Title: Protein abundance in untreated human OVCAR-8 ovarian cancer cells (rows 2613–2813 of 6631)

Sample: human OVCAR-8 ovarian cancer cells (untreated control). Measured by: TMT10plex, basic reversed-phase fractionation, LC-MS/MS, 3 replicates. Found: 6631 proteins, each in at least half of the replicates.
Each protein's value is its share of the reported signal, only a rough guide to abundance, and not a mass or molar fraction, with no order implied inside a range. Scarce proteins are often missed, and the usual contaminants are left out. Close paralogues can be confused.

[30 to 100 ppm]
gene name	accession	description
AACS	Q86V21	Acetoacetyl-CoA synthetase
ACAD9	Q9H845	Complex I assembly factor ACAD9, mitochondrial
ADD2	P35612	Beta-adducin
AFAP1	Q8N556	Actin filament-associated protein 1
AKAP1	Q92667	A-kinase anchor protein 1, mitochondrial
AKR7A2	O43488	Aflatoxin B1 aldehyde reductase member 2
ALAS1/ALAS2	P13196	5-aminolevulinate synthase, non-specific, mitochondrial
ALDH1B1	P30837	Aldehyde dehydrogenase X, mitochondrial
ALDH2/ALDH1A1/ALDH1A3/…	P05091	Aldehyde dehydrogenase, mitochondrial
ANKRD28	O15084	Serine/threonine-protein phosphatase 6 regulatory ankyrin repeat subunit A
ANO10	Q9NW15	Anoctamin-10
APP	P05067	Amyloid-beta precursor protein
ARHGDIB	P52566	Rho GDP-dissociation inhibitor 2
ARHGEF12	Q9NZN5	Rho guanine nucleotide exchange factor 12
ARL6IP5	O75915	PRA1 family protein 3
ARR3/ARRB1	P36575	Arrestin-C
ATAD1	Q8NBU5	Outer mitochondrial transmembrane helix translocase
ATG4B	Q9Y4P1	Cysteine protease ATG4B
ATG7	O95352	Ubiquitin-like modifier-activating enzyme ATG7
ATP5F1C	P36542	ATP synthase F(1) complex subunit gamma, mitochondrial
BAG5	Q9UL15	BAG family molecular chaperone regulator 5
BIRC2/BIRC3	Q13490	Baculoviral IAP repeat-containing protein 2
CALCOCO1	Q9P1Z2	Calcium-binding and coiled-coil domain-containing protein 1
CAPZA2	P47755	F-actin-capping protein subunit alpha-2
CCDC12	Q8WUD4	Coiled-coil domain-containing protein 12
CCNB1	P14635	G2/mitotic-specific cyclin-B1
CD59	P13987	CD59 glycoprotein
CDA	P32320	Cytidine deaminase
CDC40	O60508	Pre-mRNA-processing factor 17
CDCA7L	Q96GN5	Cell division cycle-associated 7-like protein
CDCA8	Q53HL2	Borealin
CLPP	Q16740	ATP-dependent Clp protease proteolytic subunit, mitochondrial
COG3	Q96JB2	Conserved oligomeric Golgi complex subunit 3
COG4	Q9H9E3	Conserved oligomeric Golgi complex subunit 4
COL12A1	Q99715	Collagen alpha-1(XII) chain
COX20	Q5RI15	Cytochrome c oxidase assembly protein COX20, mitochondrial
CRACR2A	Q9BSW2	EF-hand calcium-binding domain-containing protein 4B
CRBN	Q96SW2	Protein cereblon
CSNK1E	P49674	Casein kinase I isoform epsilon
CSTB	P04080	Cystatin-B
CTSB	P07858	Cathepsin B
CYP51A1	Q16850	Lanosterol 14-alpha demethylase
DAXX	Q9UER7	Death domain-associated protein 6
DCTN3	O75935	Dynactin subunit 3
DCUN1D1/DCUN1D2	Q96GG9	DCN1-like protein 1
DDX28	Q9NUL7	Probable ATP-dependent RNA helicase DDX28
DUSP3	P51452	Dual specificity protein phosphatase 3
DVL2	O14641	Segment polarity protein dishevelled homolog DVL-2
ECH1	Q13011	Delta(3,5)-Delta(2,4)-dienoyl-CoA isomerase, mitochondrial
EEFSEC	P57772	Selenocysteine-specific elongation factor
EFL1	Q7Z2Z2	Elongation factor-like GTPase 1
EIF2B4	Q9UI10	Translation initiation factor eIF2B subunit delta
EIF4E2	O60573	Eukaryotic translation initiation factor 4E type 2
EMC3	Q9P0I2	ER membrane protein complex subunit 3
EXOC6	Q8TAG9	Exocyst complex component 6
EXOSC5	Q9NQT4	Exosome complex component RRP46
FAH	P16930	Fumarylacetoacetase
FBN2	P35556	Fibrillin-2
FCHO2	Q0JRZ9	F-BAR domain only protein 2
FLOT2	Q14254	Flotillin-2
FMR1	Q06787	Fragile X messenger ribonucleoprotein 1
FOXK1	P85037	Forkhead box protein K1
GID8	Q9NWU2	Glucose-induced degradation protein 8 homolog
GLB1	P16278	Beta-galactosidase
GRIPAP1	Q4V328	GRIP1-associated protein 1
GSDMD	P57764	Gasdermin-D
GSK3A	P49840	Glycogen synthase kinase-3 alpha
HERC2/HERC2P3	O95714	E3 ubiquitin-protein ligase HERC2
HNRNPLL	Q8WVV9	Heterogeneous nuclear ribonucleoprotein L-like
INTS9	Q9NV88	Integrator complex subunit 9
IRF2BP1	Q8IU81	Interferon regulatory factor 2-binding protein 1
ITSN2	Q9NZM3	Intersectin-2
JAK1	P23458	Tyrosine-protein kinase JAK1
JUN	P05412	Transcription factor Jun
KATNA1	O75449	Katanin p60 ATPase-containing subunit A1
KIAA1143	Q96AT1	Uncharacterized protein KIAA1143
LACTB2	Q53H82	Endoribonuclease LACTB2
LGALS3BP	Q08380	Galectin-3-binding protein
LLGL1	Q15334	Lethal(2) giant larvae protein homolog 1
LLGL2	Q6P1M3	LLGL scribble cell polarity complex component 2
LSM12	Q3MHD2	Protein LSM12
MAPKAPK3	Q16644	MAP kinase-activated protein kinase 3
MAPT	P10636	Microtubule-associated protein tau
MBOAT7	Q96N66	Membrane-bound acylglycerophosphatidylinositol O-acyltransferase MBOAT7
ME1	P48163	NADP-dependent malic enzyme
MED16	Q9Y2X0	Mediator of RNA polymerase II transcription subunit 16
MEMO1	Q9Y316	Protein MEMO1
MICU1	Q9BPX6	Calcium uptake protein 1, mitochondrial
MME	P08473	Neprilysin
MOB4	Q9Y3A3	MOB-like protein phocein
MRM3	Q9HC36	rRNA methyltransferase 3, mitochondrial
MRPL28	Q13084	Large ribosomal subunit protein bL28m
MRPL37	Q9BZE1	Large ribosomal subunit protein mL37
MRPL44	Q9H9J2	Large ribosomal subunit protein mL44
MRPS31	Q92665	Small ribosomal subunit protein mS31
MRPS35	P82673	Small ribosomal subunit protein mS35
NARS2	Q96I59	Asparaginyl-tRNA synthetase
NCBP3	Q53F19	Nuclear cap-binding protein subunit 3
NDRG3	Q9UGV2	Protein NDRG3
NDUFA10	O95299	NADH dehydrogenase [ubiquinone] 1 alpha subcomplex subunit 10, mitochondrial
NDUFA5	Q16718	NADH dehydrogenase [ubiquinone] 1 alpha subcomplex subunit 5
NDUFAF4	Q9P032	NADH dehydrogenase [ubiquinone] 1 alpha subcomplex assembly factor 4
NDUFB10	O96000	NADH dehydrogenase [ubiquinone] 1 beta subcomplex subunit 10
NDUFS3	O75489	NADH dehydrogenase [ubiquinone] iron-sulfur protein 3, mitochondrial
NHP2	Q9NX24	H/ACA ribonucleoprotein complex subunit 2
NIBAN1	Q9BZQ8	Protein Niban 1
NIPSNAP2	O75323	Protein NipSnap homolog 2
NR2F2/NR2F1	P24468	COUP transcription factor 2
NSD3	Q9BZ95	Histone-lysine N-methyltransferase NSD3
NTMT1	Q9BV86	N-terminal Xaa-Pro-Lys N-methyltransferase 1
NUDCD3	Q8IVD9	NudC domain-containing protein 3
P4HA2	O15460	Prolyl 4-hydroxylase subunit alpha-2
PARN	O95453	Poly(A)-specific ribonuclease PARN
PCNT	O95613	Pericentrin
PGP	A6NDG6	Glycerol-3-phosphate phosphatase
PHACTR4	Q8IZ21	Phosphatase and actin regulator 4
PKN1	Q16512	Serine/threonine-protein kinase N1
PODXL	O00592	Podocalyxin
POLR1G	O15446	DNA-directed RNA polymerase I subunit RPA34
POMK	Q9H5K3	Protein O-mannose kinase
PPP1R7	Q15435	Protein phosphatase 1 regulatory subunit 7
PPP2R5E	Q16537	Serine/threonine-protein phosphatase 2A 56 kDa regulatory subunit epsilon isoform
PPP6R1	Q9UPN7	Serine/threonine-protein phosphatase 6 regulatory subunit 1
PREPL	Q4J6C6	Prolyl endopeptidase-like
PRIM2	P49643	DNA primase large subunit
PRMT9	Q6P2P2	Protein arginine N-methyltransferase 9
PSMD7	P51665	26S proteasome non-ATPase regulatory subunit 7
PTBP3	O95758	Polypyrimidine tract-binding protein 3
PTPN2	P17706	Tyrosine-protein phosphatase non-receptor type 2
PUS1	Q9Y606	Pseudouridylate synthase 1 homolog
PUS7	Q96PZ0	Pseudouridylate synthase 7 homolog
PYM1	Q9BRP8	Partner of Y14 and mago
RAB32	Q13637	Ras-related protein Rab-32
RASA3	Q14644	Ras GTPase-activating protein 3
RBM4	Q9BWF3	RNA-binding protein 4
RETSAT	Q6NUM9	All-trans-retinol 13,14-reductase
RHOBTB3	O94955	Rho-related BTB domain-containing protein 3
RNASEH2A	O75792	Ribonuclease H2 subunit A
RNASEH2B	Q5TBB1	Ribonuclease H2 subunit B
RNF214	Q8ND24	RING finger protein 214
RNPS1	Q15287	RNA-binding protein with serine-rich domain 1
RPS29	P62273	Small ribosomal subunit protein uS14
RRP7BP/RRP7A	Q9NSQ0	Putative ribosomal RNA-processing protein 7 homolog B
RSRC2	Q7L4I2	Arginine/serine-rich coiled-coil protein 2
RTN1	Q16799	Reticulon-1
SASS6	Q6UVJ0	Spindle assembly abnormal protein 6 homolog
SCAF8	Q9UPN6	SR-related and CTD-associated factor 8
SCAMP1	O15126	Secretory carrier-associated membrane protein 1
SCARB2	Q14108	Lysosome membrane protein 2
SDE2	Q6IQ49	Splicing regulator SDE2
SEC24B	O95487	Protein transport protein Sec24B
SHOC2	Q9UQ13	Leucine-rich repeat protein SHOC-2
SIPA1	Q96FS4	Signal-induced proliferation-associated protein 1
SIRT1	Q96EB6	NAD-dependent protein deacetylase sirtuin-1
SNAPC1	Q16533	snRNA-activating protein complex subunit 1
SNCB/SNCA	Q16143	Beta-synuclein
SNRPC	P09234	U1 small nuclear ribonucleoprotein C
SNUPN	O95149	Snurportin-1
SNX3	O60493	Sorting nexin-3
SPARC	P09486	SPARC
SRP14	P37108	Signal recognition particle 14 kDa protein
SRSF10	O75494	Serine/arginine-rich splicing factor 10
SRSF11	Q05519	Serine/arginine-rich splicing factor 11
SRSF6	Q13247	Serine/arginine-rich splicing factor 6
STIM1	Q13586	Stromal interaction molecule 1
STK38	Q15208	Serine/threonine-protein kinase 38
STRIP1	Q5VSL9	Striatin-interacting protein 1
SUGP1	Q8IWZ8	SURP and G-patch domain-containing protein 1
TAF6	P49848	Transcription initiation factor TFIID subunit 6
TAP2	Q03519	Antigen peptide transporter 2
TBL1Y/TBL1XR1/TBL1X	Q9BQ87	F-box-like/WD repeat-containing protein TBL1Y
TES	Q9UGI8	Testin
TEX10	Q9NXF1	Testis-expressed protein 10
TGS1	Q96RS0	Trimethylguanosine synthase
THOC6	Q86W42	THO complex subunit 6
TIAL1	Q01085	Nucleolysin TIAR
TMED2	Q15363	Transmembrane emp24 domain-containing protein 2
TMEM87A	Q8NBN3	Transmembrane protein 87A
TRAPPC2L	Q9UL33	Trafficking protein particle complex subunit 2-like protein
TRIM26	Q12899	Tripartite motif-containing protein 26
TRIM44	Q96DX7	Tripartite motif-containing protein 44
TRIP6	Q15654	Thyroid receptor-interacting protein 6
TRUB1	Q8WWH5	Pseudouridylate synthase TRUB1
TUBA4A	P68366	Tubulin alpha-4A chain
TUT7	Q5VYS8	Terminal uridylyltransferase 7
TXNDC9	O14530	Thioredoxin domain-containing protein 9
UBASH3B	Q8TF42	Ubiquitin-associated and SH3 domain-containing protein B
UBE2B	P63146	Ubiquitin-conjugating enzyme E2 B
UBE3C	Q15386	Ubiquitin-protein ligase E3C
UQCRHL/UQCRH	A0A096LP55	Cytochrome b-c1 complex subunit 6-like, mitochondrial
USP36	Q9P275	Ubiquitin carboxyl-terminal hydrolase 36
VAC14	Q08AM6	Protein VAC14 homolog
VPS11	Q9H270	Vacuolar protein sorting-associated protein 11 homolog
WDR47	O94967	WD repeat-containing protein 47
WTAP	Q15007	Pre-mRNA-splicing regulator WTAP
ZC3HAV1L	Q96H79	Zinc finger CCCH-type antiviral protein 1-like
ZMAT2	Q96NC0	Zinc finger matrin-type protein 2
ZMYM3	Q14202	Zinc finger MYM-type protein 3
ZNF598	Q86UK7	E3 ubiquitin-protein ligase ZNF598
ZNF622	Q969S3	Cytoplasmic 60S subunit biogenesis factor ZNF622
ZNRD2	O60232	Protein ZNRD2